**Osbp2 (Oxysterol-binding protein 2), Mus musculus**

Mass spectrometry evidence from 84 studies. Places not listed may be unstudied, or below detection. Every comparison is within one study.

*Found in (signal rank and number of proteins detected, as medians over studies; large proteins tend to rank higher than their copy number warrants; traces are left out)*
right ventricle [no. 1500 of 4900 (1 study)]
frontal cortex [no. 1700 of 5400 (2 studies, 1400 to 2000)]
neural retina [no. 2000 of 6200 (2 studies, 1900 to 2000)]
round spermatids [no. 2100 of 6100 (2 studies, 1700 to 2400)]
retina [no. 2500 of 6100 (5 studies, 1200 to 4400)]
nucleus accumbens [no. 2600 of 5400 (1 study)]
striatum [no. 3000 of 6500 (5 studies, 1900 to 3300)]
cerebral cortex [no. 3100 of 6800 (7 studies, 1800 to 4600)]
dentate gyrus [no. 2600 of 4700 (1 study)]
cardiomyocytes [no. 2300 of 3500 (2 studies, 520 to 4000)]
hippocampus [no. 2900 of 5500 (19 studies, middle half 2300 to 4100)]
testis [no. 3000 of 5900 (3 studies, 2100 to 4000)]
cerebellum [no. 3200 of 6600 (3 studies, 2300 to 3800)]
mini-oocytes [no. 3200 of 6000 (1 study)]
prefrontal cortex [no. 3100 of 5600 (4 studies, 3000 to 3200)]
brain [no. 3400 of 6700 (18 studies, middle half 3000 to 4000)]
stomach [no. 3600 of 7100 (1 study)]
glomeruli [no. 4300 of 9700 (1 study)]
full-grown oocytes [no. 2900 of 4200 (1 study)]
cortex [no. 3900 of 6700 (1 study)]
cortical neurons [no. 4600 of 8600 (1 study)]
heart [no. 3800 of 5900 (1 study)]
spinal cord [no. 4300 of 6900 (1 study)]
thalamus [no. 4800 of 8800 (1 study)]
NIH-3T3 cells [no. 3900 of 5700 (1 study)]
liver [no. 4800 of 7500 (2 studies, 2500 to 7000)]
hippocampal neurons [no. 5000 of 8000 (1 study)]
kidney [no. 6100 of 11000 (1 study)]

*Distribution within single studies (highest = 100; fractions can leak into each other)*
brain 100, kidney 54, liver 35
brain 100, stomach 85, heart 58, kidney 46, down to gonadal adipose tissue 34

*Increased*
brain of C57BL/6J mice; 4 weeks vs 1 week of age: 1.9× (n=9)

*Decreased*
mouse embryonic fibroblasts and early iPSC colonies during reprogramming with Yamanaka factors; CYLD-deficient vs wild-type, day 4 of reprogramming: quantified only in WT day 4 (n=3)
right ventricle of mice; Pkp2 conditional knockout vs control: 1.4× (n=5)
testes of adult mice; Mov10l1 conditional knockout vs littermate control: 3.6× (n=5)
testis of 21-month-old male C57BL/6J mice; young plasma sEV injection vs PBS injection: 1.5× (n=4)

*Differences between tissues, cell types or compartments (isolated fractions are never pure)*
Mus musculus; kidney vs brain: 1.9× lower (n=2)
Mus musculus; liver vs brain: 2.9× lower (n=2)

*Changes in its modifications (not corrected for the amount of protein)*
S176 phosphorylation (Q5QNQ6): hippocampus of adult male C57BL/6N mice; pilocarpine-induced status epilepticus vs mock treatment, both 4 h after, diazepam given to both: 2.4× higher (n=4)
S176 phosphorylation (Q5QNQ6): hippocampus of adult male C57BL/6N mice; pilocarpine-induced status epilepticus vs mock treatment, both 24 h after, diazepam given to both: 1.7× higher (n=4)
S281+S284 phosphorylation (Q5QNQ6): cortex of 4-6 week-old mice; TrkC D240A;D242A knock-in vs wild type: 1.5× lower (n=4)
S284 phosphorylation (Q5QNQ6): cortex of 4-6 week-old mice; TrkC D240A;D242A knock-in vs wild type: 1.4× lower (n=4)
S410 phosphorylation (Q5QNQ6): hippocampus of adult male C57BL/6N mice; pilocarpine-induced status epilepticus vs mock treatment, both 4 h after, diazepam given to both: 1.4× higher (n=4)